Mus musculus Synaptoporin (Synpr)

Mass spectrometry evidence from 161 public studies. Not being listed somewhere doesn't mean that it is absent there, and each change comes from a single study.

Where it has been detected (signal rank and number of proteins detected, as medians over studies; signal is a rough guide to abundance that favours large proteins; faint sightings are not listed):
  retina; rank 450 of 3000 (14 studies, middle half 280 to 920)
  cultured hippocampal neurons; rank 650 of 4400 (1 study)
  hippocampal neurons; rank 1100 of 8000 (1 study)
  neural retina; rank 960 of 6200 (2 studies, 430 to 1500)
  hippocampus; rank 900 of 4200 (41 studies, middle half 690 to 1300)
  dentate gyrus; rank 970 of 3800 (2 studies, 240 to 1700)
  cerebellum; rank 1300 of 5700 (8 studies, middle half 760 to 1600)
  spinal cord stem cell cultures; rank 1500 of 7700 (1 study)
  prefrontal cortex; rank 1300 of 5600 (4 studies, 640 to 2900)
  corpus callosum; rank 1300 of 5100 (2 studies, 1000 to 1600)
  hippocampal CA pyramidal cell layer; rank 1100 of 3800 (1 study)
  cortex; rank 1200 of 4200 (3 studies, 1200 to 1400)
  cerebral cortex; rank 1500 of 5600 (12 studies, middle half 1200 to 2100)
  striatum; rank 2000 of 6700 (4 studies, 150 to 3300)
  dentate gyrus granule cell layer; rank 1500 of 3700 (1 study)
  pancreatic islets; rank 2500 of 8400 (3 studies, 1400 to 3400)
  olfactory bulb; rank 1700 of 3600 (3 studies, 910 to 4200)
  primary neurons; rank 2700 of 9200 (1 study)
  medial prefrontal cortex; rank 1400 of 2400 (1 study)
  brain; rank 2200 of 5600 (33 studies, middle half 1400 to 2600)
  Purkinje cells; rank 1600 of 2600 (1 study)
  hypothalamus; rank 2600 of 6300 (3 studies, 2100 to 2900)
  frontal cortex; rank 2200 of 4200 (1 study)
  ventral tegmental area; rank 2000 of 3200 (1 study)
  nucleus accumbens; rank 2800 of 5400 (1 study)
  brain endothelial cells; rank 3400 of 7200 (1 study)
  MIN6 cells; rank 4100 of 8300 (1 study)
  cortical neurons; rank 3500 of 5900 (2 studies, 2300 to 4800)
  hippocampal graft (Homo sapiens with Mus musculus); rank 4700 of 7600 (1 study)
  microglia; rank 5200 of 7800 (2 studies, 4100 to 6400)
  BV-2 cells; rank 5600 of 8100 (1 study)
  thalamus; rank 5900 of 8800 (1 study)

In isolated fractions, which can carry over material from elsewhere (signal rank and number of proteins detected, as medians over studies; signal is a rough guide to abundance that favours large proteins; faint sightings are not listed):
  striatum, synaptosomes; rank 150 of 7800 (1 study)
  brain, extracellular vesicles; rank 100 of 2100 (3 studies, 51 to 280)
  retina, membranes; rank 270 of 2600 (2 studies, 220 to 330)
  hippocampus, P2 membrane fraction; rank 300 of 2900 (1 study)
  hippocampus, cytosol; rank 720 of 7800 (1 study)
  frontal cortex, synaptosomes; rank 490 of 2800 (1 study)
  cerebral cortex, synaptoneurosomes; rank 1000 of 8600 (1 study)
  hippocampus, synaptosomes; rank 800 of 4800 (5 studies, 340 to 1400)
  cerebral cortex, synaptosomes; rank 1000 of 8100 (1 study)
  hippocampus, synaptic membranes; rank 820 of 2900 (1 study)
  cerebellum, synaptic membranes; rank 880 of 3000 (1 study)
  cerebral cortex, cytosol; rank 1400 of 8200 (1 study)

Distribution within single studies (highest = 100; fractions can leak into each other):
  brain 100, kidney 7, liver 6
  cerebellum 100, hippocampus 82, cerebral cortex 38
  brain 100, liver 15, kidney 15
  dorsal spinal cord 100, dorsal root ganglion 13

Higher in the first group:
  brain of C57BL/6J mice | 4 weeks vs 1 week of age | 4.4× (n=9)
  pancreatic islets of female mice | beta-cell Vps41 knockout vs floxed control | 2.7× (n=3)
  neural retina of mice | AdipoR1 knockout vs wild type | 1.6× (n=6)

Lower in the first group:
  YFP-high sorted Purkinje neurons of mice | Mfn2 knockout vs control, at 8 weeks | 2× (n=3)

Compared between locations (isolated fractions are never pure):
  Mus musculus | dorsal spinal cord vs dorsal root ganglia | 8× higher (n=6)
  Mus musculus | hippocampus vs cerebral cortex | 3.5× higher (n=16)
  Mus musculus | kidney vs brain | 14× lower (n=2)
  Mus musculus | kidney vs brain | 7× lower (n=2)
  Mus musculus | liver vs brain | 17× lower (n=2)
  Mus musculus | liver vs brain | 6.6× lower (n=2)
  Mus musculus | outer nuclear layer vs photoreceptor segments, in control mice | 3.6× higher (n=6)

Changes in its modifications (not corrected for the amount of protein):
  S220 phosphorylation (Q8BGN8): cultured hippocampal neurons from mouse embryos (DIV21) | high KCl (56 mM, 5 min) vs low KCl (5.6 mM, 5 min) | 1.9× higher (n=4)
  S221 phosphorylation (Q8BGN8): cultured hippocampal neurons from mouse embryos (DIV21) | high KCl (56 mM, 5 min) vs low KCl (5.6 mM, 5 min) | 3.9× higher (n=4)
  S221 phosphorylation (Q8BGN8): isolated pancreatic islets of mice | norepinephrine (30 min) vs untreated | 1.6× lower (n=3)